7-alpha-hydroxycholest-4-en-3-one 12-alpha-hydroxylase (CYP8B1) in Homo sapiens

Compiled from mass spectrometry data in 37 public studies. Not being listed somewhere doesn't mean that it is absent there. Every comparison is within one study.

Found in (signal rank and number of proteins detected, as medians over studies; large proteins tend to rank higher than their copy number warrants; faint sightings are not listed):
- liver spheroids  rank 220 of 3700 (2 studies)
- hepatocytes  rank 390 of 3500 (7 studies, 210 to 840)
- liver  rank 630 of 4700 (20 studies, middle half 540 to 860)
- hepatocyte spheroids  rank 700 of 3200 (3 studies, 490 to 990)
- primary hepatocytes  rank 960 of 4900 (3 studies, 910 to 1000)
- metastatic pancreatic ductal adenocarcinoma tumor  rank 1900 of 7000 (1 study)
- kidney tubulointerstitium  rank 3600 of 6800 (1 study)
- kidney  rank 4500 of 6400 (1 study)
- liver metastasis  rank 4700 of 7000 (1 study)

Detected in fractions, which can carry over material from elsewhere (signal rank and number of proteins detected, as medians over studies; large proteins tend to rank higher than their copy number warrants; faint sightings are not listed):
- liver, microsomes  rank 160 of 3800 (1 study)
- liver, low-speed pellet  rank 390 of 3600 (1 study)

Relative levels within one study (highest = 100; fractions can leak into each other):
- hepatocytes 100, Kupffer cells 3

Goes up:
- hepatocellular carcinoma vs intrahepatic cholangiocarcinoma on normal liver, in fresh-frozen tumour tissue from patients with liver or bile duct cancers: 19-fold (n=6)

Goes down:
- acetaminophen plus interleukin-6 vs interleukin-6 alone, in human HepG2 hepatoma cells: 1.8-fold (n=3)
- diclofenac plus interleukin-6 vs interleukin-6 alone, in human HepG2 hepatoma cells: 2.4-fold (n=3)
- PRMT6 knockout vs none, both in JMJD5 knockout cells, in human HepG2 cells: 2-fold (n=3)
- hepatocellular carcinoma tumor vs adjacent non-tumor tissue, in liver tissue from patients with hepatocellular carcinoma: 3.7-fold (n=124)
- hepatocellular carcinoma tumor vs matched adjacent non-tumor tissue, in liver tissue of hepatocellular carcinoma patients: 6.8-fold (n=8)
- lymphocyte-rich hepatocellular carcinoma vs adjacent normal tissue, in formalin-fixed paraffin-embedded liver tissue from patients with hepatocellular carcinoma: 3.3-fold (n=13)
- hepatocellular carcinoma tumor vs adjacent non-tumorous liver, in immune cell-depleted cell pellets (tumor, hepatocyte and stromal cells) from liver tissue of patients with hepatocellular carcinoma: 2.4-fold (n=29)

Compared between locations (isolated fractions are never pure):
- hepatic stellate cells vs hepatocytes, in Homo sapiens: quantified only in Hepatocytes (n=3)
- liver sinusoidal endothelial cells vs hepatocytes, in Homo sapiens: quantified only in Hepatocytes (n=3)